## Plasmodium falciparum PF3D7_1344900, Uncharacterized protein

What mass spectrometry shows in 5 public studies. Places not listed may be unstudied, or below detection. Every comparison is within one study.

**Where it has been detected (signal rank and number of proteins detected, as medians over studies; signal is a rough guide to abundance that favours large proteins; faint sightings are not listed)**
gametocytes — no. 840 of 2400 (1 study)
stage V gametocytes — no. 880 of 2300 (1 study)
cultured cells — no. 1400 of 4100 (1 study)
cultured cells (Plasmodium falciparum with Homo sapiens) — no. 1400 of 2600 (1 study)
asexual blood stage (Plasmodium falciparum with Homo sapiens) — no. 3900 of 5900 (1 study)

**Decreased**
Plasmodium falciparum parasites in cultured human red blood cells, whole cell lysate | GID2 knockout vs wild type | 2.3x (n=5)
Plasmodium falciparum IGP2 gametocytes in cultured human red blood cells | DPL deletion vs wild type, day 12 | 3.6x (n=4)